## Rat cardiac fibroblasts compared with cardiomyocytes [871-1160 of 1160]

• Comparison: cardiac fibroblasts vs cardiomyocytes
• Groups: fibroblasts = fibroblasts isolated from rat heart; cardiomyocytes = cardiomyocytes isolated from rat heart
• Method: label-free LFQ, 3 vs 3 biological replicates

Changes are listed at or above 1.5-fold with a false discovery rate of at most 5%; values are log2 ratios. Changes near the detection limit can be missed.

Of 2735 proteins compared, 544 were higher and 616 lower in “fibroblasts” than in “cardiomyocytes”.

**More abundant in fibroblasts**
• Prkcsh – Glucosidase 2 subunit beta: +0.8
• Gipc1 – PDZ domain-containing protein GIPC1: +0.8
• Pgls – 6-phosphogluconolactonase: +0.8
• Glg1 – Golgi apparatus protein 1: +0.8
• Poglut2 – Protein O-glucosyltransferase 2: +0.8
• Fyn – Tyrosine-protein kinase Fyn: +0.8
• Sparc – SPARC: +0.8
• Ripor1 – Rho family-interacting cell polarization regulator 1: +0.8
• Ehd2 – EH domain-containing protein 2: +0.8
• Eps15 – Epidermal growth factor receptor pathway substrate 15: +0.8
• Arhgef17 – Rho guanine nucleotide exchange factor 17: +0.8
• Washc1 – WASH complex subunit 1: +0.8
• Creld2 – Protein disulfide isomerase Creld2: +0.8
• Uprt: +0.8
• Ergic1 – Endoplasmic reticulum-Golgi intermediate compartment protein: +0.8
• Rab1A – Ras-related protein Rab-1A: +0.8
• Wdr11 – WD repeat domain 11: +0.8
• Col1a1 – Collagen alpha-1(I) chain: +0.8
• Col4a1 – Collagen type IV alpha 1 chain: +0.8
• Pck2 – Phosphoenolpyruvate carboxykinase [GTP], mitochondrial: +0.8
• Dennd10 – DENN domain containing 10: +0.7
• Tmpo – Lamina-associated polypeptide 2, isoform beta: +0.7
• Golgb1 – Golgin B1: +0.7
• Actg1 – Actin, cytoplasmic 2: +0.7
• Ostf1 – Osteoclast-stimulating factor 1: +0.7
• Eml4 – Echinoderm microtubule-associated protein-like 4: +0.7
• Pgrmc1 – Membrane-associated progesterone receptor component 1: +0.7
• Sec62 – Translocation protein SEC62: +0.7
• Caprin1 – Caprin-1: +0.7
• Maged2 – Melanoma-associated antigen D1: +0.7
• Myo1b – Unconventional myosin-Ib: +0.7
• Prkra – Interferon-inducible double-stranded RNA-dependent protein kinase activator A: +0.7
• Ddx1 – ATP-dependent RNA helicase DDX1: +0.7
• Zfpl1 – Zinc finger protein-like 1: +0.7
• Cdc42bpb – Serine/threonine-protein kinase MRCK beta: +0.7
• Gabarapl2 – Gamma-aminobutyric acid receptor-associated protein-like 2: +0.7
• Acsl4 – Long-chain-fatty-acid--CoA ligase 4: +0.7
• Arfip1 – Arfaptin-1: +0.7
• Enpp1 – Ectonucleotide pyrophosphatase/phosphodiesterase family member 1: +0.7
• Adpgk – ADP-dependent glucokinase: +0.7
• Man2a1 – Alpha-mannosidase 2: +0.7
• Cybc1 – Cytochrome b-245 chaperone 1: +0.7
• Atp6ap2 – Renin receptor: +0.7
• Washc5 – WASH complex subunit 5: +0.7
• Cd2ap – CD2-associated protein: +0.7
• Hspbp1 – Hsp70-binding protein 1: +0.7
• Vps37c – VPS37C subunit of ESCRT-I: +0.7
• Rap2b – Ras-related protein Rap-2b: +0.7
• Tmem120a – Transmembrane protein 120A: +0.7
• Jak1 – Tyrosine-protein kinase: +0.7
• Tagln2 – Transgelin-2: +0.7
• Hnrnpa2b1 – Heterogeneous nuclear ribonucleoproteins A2/B1: +0.7
• Arpc1b – Actin-related protein 2/3 complex subunit 1B: +0.7
• Trim47 – E3 ubiquitin-protein ligase TRIM47: +0.7
• Vim – Vimentin: +0.7
• Pld3 – 5'-3' exonuclease PLD3: +0.7
• Pdcd6ip – Programmed cell death 6-interacting protein: +0.7
• Eif4b – Eukaryotic translation initiation factor 4B: +0.7
• Idh1 – Isocitrate dehydrogenase [NADP] cytoplasmic: +0.7
• Lamtor3 – Ragulator complex protein LAMTOR3: +0.7
• Rpl37a – Large ribosomal subunit protein eL43: +0.7
• Myo5a – Unconventional myosin-Va: +0.7
• Fxr2 – Fxr2 protein: +0.7
• Nucb2 – Nucleobindin-2: +0.7
• Vcl – Vinculin: +0.7
• Asah1 – Acid ceramidase: +0.7
• Ddx3y: +0.7
• Wdr26 – WD repeat-containing protein 26: +0.7
• Dpp3 – Dipeptidyl peptidase 3: +0.7
• Ssr4 – Translocon-associated protein subunit delta: +0.7
• Sec11a – Signal peptidase complex catalytic subunit SEC11A: +0.7
• Dnajc10 – DnaJ homolog subfamily C member 10: +0.7
• Sh3bgrl – SH3 domain-binding glutamic acid-rich-like protein: +0.7
• Rab5a – Ras-related protein Rab-5A: +0.7
• S100a11 – Protein S100-A11: +0.7
• Ftl1/Ripor2 – Ferritin light chain 1: +0.7
• Twf1 – Twinfilin-1: +0.7
• Gmppb: +0.7
• LOC501282: +0.7
• Rnmt – mRNA cap guanine-N(7) methyltransferase: +0.7
• Irgq: +0.6
• Rab31 – Ras-related protein Rab-31: +0.6
• Slc1a5 – Neutral amino acid transporter B(0): +0.6
• Pgghg – Protein-glucosylgalactosylhydroxylysine glucosidase: +0.6
• Nxn – Nucleoredoxin: +0.6
• Nhlrc3 – NHL repeat containing 3: +0.6
• Jpt2 – Jupiter microtubule associated homolog 2: +0.6
• Hnrnpa1 – Heterogeneous nuclear ribonucleoprotein A1: +0.6
• Clint1 – Enthoprotin: +0.6
• Bin1 – Myc box-dependent-interacting protein 1: +0.6
• Dynlt1 – Dynein light chain Tctex-type 1: +0.6
• Gnb1 – Guanine nucleotide-binding protein G(I)/G(S)/G(T) subunit beta-1: +0.6
• Picalm – Phosphatidylinositol-binding clathrin assembly protein: +0.6
• Fam114a2 – Family with sequence similarity 114, member A2: +0.6
• Fubp3 – Far upstream element binding protein 3: +0.6
• Pgm3 – Phosphoacetylglucosamine mutase: +0.6
• Utrn – Utrophin: +0.6
• Ppp1r14b – Protein phosphatase 1 regulatory subunit 14B: +0.6
• Surf4 – Surfeit locus protein 1: +0.6
• Araf – Serine/threonine-protein kinase A-Raf: +0.6
• Nit1 – Deaminated glutathione amidase: +0.6
• Lgals1 – Galectin-1: +0.6
• Serpinh1: +0.6
• Asns – Asparagine synthetase [glutamine-hydrolyzing]: +0.6
• Csrp1 – Cysteine and glycine-rich protein 1: +0.6
• Pea15 – Astrocytic phosphoprotein PEA-15: +0.6
• Srsf7 – Serine/arginine-rich splicing factor 7: +0.6
• Rpn2 – Dolichyl-diphosphooligosaccharide--protein glycosyltransferase subunit 2: +0.6
• Exoc4 – Exocyst complex component 4: +0.6
• Rpn1 – Dolichyl-diphosphooligosaccharide--protein glycosyltransferase subunit 1: +0.6
• Uggt1 – UDP-glucose:glycoprotein glucosyltransferase 1: +0.6
• Ppib – Peptidyl-prolyl cis-trans isomerase B: +0.6
• Ccdc50 – Coiled-coil domain-containing protein 50: +0.6
• Pbdc1 – Polysaccharide biosynthesis domain containing 1: +0.6
• Ganab – Glucosidase II alpha subunit: +0.6
• Hnrnph1 – Heterogeneous nuclear ribonucleoprotein H: +0.6

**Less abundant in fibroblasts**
• Hdac1 – Histone deacetylase 1: -0.9
• Chp1 – Calcineurin B homologous protein 1: -0.9
• Sf3a1 – Splicing factor 3A subunit 1: -0.9
• Ppa2 – inorganic diphosphatase: -0.9
• Atad1 – Glutathione S-transferase P: -0.9
• Hmox1 – Heme oxygenase 1: -0.9
• Mt-nd1 – NADH-ubiquinone oxidoreductase chain 1: -0.9
• Fubp1 – Far upstream element-binding protein 1: -0.9
• Pygb – Glycogen phosphorylase, brain form: -0.9
• Apoo – MICOS complex subunit: -0.9
• Synj2bp – Synaptojanin-2-binding protein: -0.9
• Prkar2b – cAMP-dependent protein kinase type II-beta regulatory subunit: -0.9
• Opa1 – Dynamin-like GTPase OPA1, mitochondrial: -0.9
• Adsl – Adenylosuccinate lyase: -0.9
• Top1 – DNA topoisomerase 1: -0.9
• Atp1a1 – Sodium/potassium-transporting ATPase subunit alpha-1: -0.9
• Mrpl19 – Large ribosomal subunit protein bL19m: -0.9
• Tprkb – EKC/KEOPS complex subunit Tprkb: -0.9
• Prpf19 – Pre-mRNA-processing factor 19: -0.9
• Rbm24 – RNA-binding protein 24: -0.9
• Pmpcb – Mitochondrial-processing peptidase subunit beta: -0.9
• Pycr3 – Pyrroline-5-carboxylate reductase 3: -0.9
• Hspb1 – Heat shock protein beta-1: -0.9
• Rbp1 – Retinol-binding protein 1: -0.9
• Lamb2 – Laminin subunit beta-2: -0.9
• Dek – Protein DEK: -0.9
• Atp5mk – ATP synthase F(0) complex subunit k, mitochondrial: -0.9
• Apool – MICOS complex subunit: -0.9
• Grsf1 – G-rich sequence factor 1: -0.9
• Tpm1 – Tropomyosin alpha-1 chain: -0.9
• Polr2a – DNA-directed RNA polymerase: -0.9
• Tuba1c – Tubulin alpha-1C chain: -0.9
• Hk1 – Hexokinase-1: -0.9
• Mrpl28 – Large ribosomal subunit protein bL28m: -0.9
• Kcmf1 – E3 ubiquitin-protein ligase KCMF1: -0.9
• Phb2 – Prohibitin-2: -0.9
• Stat3 – Signal transducer and activator of transcription 3: -0.9
• Strn4 – Striatin 4: -0.9
• Cpsf6 – Cleavage and polyadenylation specificity factor subunit 6: -0.9
• Rpl38 – Large ribosomal subunit protein eL38: -0.9
• Tmx4 – Thioredoxin-related transmembrane protein 4: -0.8
• Arl6ip1 – ADP-ribosylation factor like GTPase 6 interacting protein 1: -0.8
• Itga3 – Integrin alpha-3: -0.8
• Akr1b8: -0.8
• Map3k20 – Mitogen-activated protein kinase kinase kinase 20: -0.8
• Map2k3 – mitogen-activated protein kinase kinase: -0.8
• Fen1 – Flap endonuclease 1: -0.8
• Hmgb1 – High mobility group protein B1: -0.8
• Lipa – Lysosomal acid lipase/cholesteryl ester hydrolase: -0.8
• Arsb – Arylsulfatase B: -0.8
• Ctsb – Cathepsin B: -0.8
• Mcm2 – DNA helicase: -0.8
• Dennd4c – DENN domain containing 4C: -0.8
• Trap1 – Heat shock protein 75 kDa, mitochondrial: -0.8
• Ube2o – Ubiquitin-conjugating enzyme E2O: -0.8
• Timm50 – Mitochondrial import inner membrane translocase subunit TIM50: -0.8
• Tcerg1 – Transcription elongation regulator 1: -0.8
• Cox6c2 – Cytochrome c oxidase subunit 6C-2: -0.8
• Mrpl15 – Mitochondrial ribosomal protein L15: -0.8
• Mtor – Serine/threonine-protein kinase mTOR: -0.8
• Sf3b1 – Splicing factor 3B subunit 1: -0.8
• Dcps – m7GpppX diphosphatase: -0.8
• Pold1 – DNA polymerase delta catalytic subunit: -0.8
• Hnrnpll – Heterogeneous nuclear ribonucleoprotein L-like: -0.8
• Hnrnpm – Heterogeneous nuclear ribonucleoprotein M: -0.8
• Elp1 – Elongator complex protein 1: -0.8
• Cox5b – Cytochrome c oxidase subunit 5B, mitochondrial: -0.8
• Dhx15 – RNA helicase: -0.8
• Mrps22 – Mitochondrial ribosomal protein S22: -0.8
• Ctsz – Cathepsin Z: -0.8
• Mcm7 – DNA helicase: -0.8
• Ddt – D-dopachrome decarboxylase: -0.8
• Ak3 – GTP:AMP phosphotransferase AK3, mitochondrial: -0.8
• Ilf3 – Interleukin enhancer-binding factor 3: -0.8
• Fbxo6 – F-box only protein 6: -0.8
• Hip1r – Huntingtin interacting protein 1 related: -0.8
• Nudt2 – Bis(5'-nucleosyl)-tetraphosphatase [asymmetrical]: -0.8
• Ero1a – ERO1-like protein alpha: -0.8
• Lcp1 – Lymphocyte cytosolic protein 1: -0.8
• Pmpca – Mitochondrial-processing peptidase subunit alpha: -0.8
• Acy1a – Aminoacylase-1A: -0.8
• Tmem126a – Transmembrane protein 126A: -0.8
• Pcyox1l – Pcyox1l protein: -0.8
• Clptm1: -0.8
• Cyrib – Fam49b protein: -0.7
• Rps19 – Small ribosomal subunit protein eS19: -0.7
• Tapbp – TAP binding protein: -0.7
• Slc25a20 – Mitochondrial carnitine/acylcarnitine carrier protein: -0.7
• Jup – Junction plakoglobin: -0.7
• Mrpl23 – Large ribosomal subunit protein uL23m: -0.7
• Fth1 – Ferritin heavy chain: -0.7
• Rala – Ras-related protein Ral-A: -0.7
• Kpna2 – Importin subunit alpha: -0.7
• Pacsin2 – Protein kinase C and casein kinase substrate in neurons 2 protein: -0.7
• Ctsc – Dipeptidyl peptidase 1: -0.7
• Mrpl1 – Large ribosomal subunit protein uL1m: -0.7
• Klc2 – Kinesin light chain: -0.7
• Rpl32 – Large ribosomal subunit protein eL32: -0.7
• Sh3pxd2b – SH3 and PX domains 2B: -0.7
• Ctsd – Cathepsin D: -0.7
• Fads2 – Acyl-CoA 6-desaturase: -0.7
• Oxct1 – Succinyl-CoA:3-ketoacid coenzyme A transferase 1, mitochondrial: -0.7
• Ppp2r4 – Serine/threonine-protein phosphatase 2A activator: -0.7
• Fis1 – Mitochondrial fission 1 protein: -0.7
• Ruvbl2 – RuvB-like helicase: -0.7
• Qdpr – Dihydropteridine reductase: -0.7
• Lmo7 – LIM domain 7: -0.7
• Ptpn11 – Tyrosine-protein phosphatase non-receptor type 11: -0.7
• Yme1l1 – ATP-dependent zinc metalloprotease YME1L1: -0.7
• Ckb – Creatine kinase B-type: -0.7
• Ro60 – RNA-binding protein RO60: -0.7
• Dnaja3 – DnaJ heat shock protein family (Hsp40) member A3: -0.7
• Bcat2 – Branched-chain-amino-acid aminotransferase, mitochondrial: -0.7
• Nit2 – Omega-amidase NIT2: -0.7
• Ndufb4 – NADH dehydrogenase [ubiquinone] 1 beta subcomplex subunit 4: -0.7
• Elavl1 – ELAV-like protein 1: -0.7
• Acyp1 – Acylphosphatase: -0.7
• Ywhah – 14-3-3 protein eta: -0.7
• Nceh1 – Neutral cholesterol ester hydrolase 1: -0.7
• H3-3b – Histone H3.3: -0.7
• Irf2bp2: -0.7
• Guk1 – Guanylate kinase: -0.7
• Pnpt1 – Polyribonucleotide nucleotidyltransferase 1, mitochondrial: -0.7
• Strip1 – Striatin-interacting protein 1: -0.7
• Srprb – Signal recognition particle receptor subunit beta: -0.7
• Ak2 – Adenylate kinase 2, mitochondrial: -0.7
• Arfgef1 – Brefeldin A-inhibited guanine nucleotide-exchange protein 1: -0.7
• Dnm1l – Dynamin-1-like protein: -0.7
• Prdx5 – Peroxiredoxin-5, mitochondrial: -0.7
• Dnpep – Aspartyl aminopeptidase: -0.7
• Dazap1 – DAZ-associated protein 1: -0.7
• Anxa11 – Annexin: -0.7
• Dab2 – Disabled homolog 2: -0.7
• Eno1 – Alpha-enolase: -0.7
• Psma4 – Proteasome subunit alpha type-4: -0.7
• Ckap5 – Cytoskeleton-associated protein 5: -0.6
• Esd – S-formylglutathione hydrolase: -0.6
• Gfpt2 – Glutamine--fructose-6-phosphate aminotransferase [isomerizing] 2: -0.6
• Tomm70 – Mitochondrial import receptor subunit TOM70: -0.6
• Crkl – Crk-like protein: -0.6
• Eea1 – Early endosome antigen 1: -0.6
• Cpd – Carboxypeptidase D: -0.6
• Cdh2 – Cadherin-2: -0.6
• Mrpl17 – Large ribosomal subunit protein bL17m: -0.6
• Por – NADPH--cytochrome P450 reductase: -0.6
• Ppox – Amine oxidase: -0.6
• Mcm3 – DNA helicase: -0.6
• Gca – Grancalcin: -0.6
• Coq8a – Atypical kinase COQ8A, mitochondrial: -0.6
• Luc7l2 – RNA-binding protein Luc7-like: -0.6
• Naga – Alpha-N-acetylgalactosaminidase: -0.6
• Rps15a – Small ribosomal subunit protein uS8: -0.6
• Eif6 – Eukaryotic translation initiation factor 6: -0.6
• Tpp1 – Tripeptidyl-peptidase 1: -0.6
• Gstp1 – Glutathione S-transferase P: -0.6
• Rps7 – Small ribosomal subunit protein eS7: -0.6
• Armc8 – Armadillo repeat-containing protein 8: -0.6
• Herc4 – Probable E3 ubiquitin-protein ligase HERC4: -0.6
• Mcm6 – DNA helicase: -0.6
• Tbrg4 – FAST kinase domain-containing protein 4: -0.6
• Bub3 – BUB3 mitotic checkpoint protein: -0.6
• Psmd6 – 26S proteasome non-ATPase regulatory subunit 6: -0.6
• Naca – Nascent polypeptide associated complex subunit alpha: -0.6
• Ipo9 – Importin 9: -0.6
• Smc4 – Structural maintenance of chromosomes protein: -0.6
• Pkm – Pyruvate kinase PKM: -0.6
• Atp1a3/Atp1a2 – Sodium/potassium-transporting ATPase subunit alpha-3: -0.6
• Cse1l – Exportin-2: -0.6
• Faf1 – FAS-associated factor 1: -0.6
• Nap1l4 – Nucleosome assembly protein 1-like 4: -0.6
• Aldh2 – Aldehyde dehydrogenase, mitochondrial: -0.6
• Eno2 – Gamma-enolase: -0.6
• Rpl22 – Large ribosomal subunit protein eL22: -0.6
• A0A0G2K226: -0.6